# Vitis vinifera VIT_11s0016g00780, DUF985 domain-containing protein

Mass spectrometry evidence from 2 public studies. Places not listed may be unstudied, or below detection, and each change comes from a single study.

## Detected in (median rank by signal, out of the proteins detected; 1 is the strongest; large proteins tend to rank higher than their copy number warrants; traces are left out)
• leaf petiole (Vitis vinifera with Grapevine red blotch virus): rank 2000 of 4000 (1 study)
• leaf (Vitis vinifera with Grapevine red blotch virus): rank 1900 of 3000 (1 study)
• leaf: rank 1900 of 2900 (1 study)
• leaf petiole: rank 2400 of 3900 (1 study)

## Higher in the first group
• veraison vs pre-veraison, in berry mesocarp of Niagara Rosada grapevine: 2-fold (n=3)